Title: Labeo rohita Nap-like protein (ROHU_010769) [A0A498LR17]

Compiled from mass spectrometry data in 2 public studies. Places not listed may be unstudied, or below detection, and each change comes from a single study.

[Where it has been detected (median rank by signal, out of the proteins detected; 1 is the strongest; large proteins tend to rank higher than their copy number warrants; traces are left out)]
• kidney	rank 260 of 820 (1 study)
• kidney (Labeo rohita with Edwardsiella tarda)	rank 460 of 660 (1 study)
• intestine	rank 1300 of 2000 (1 study)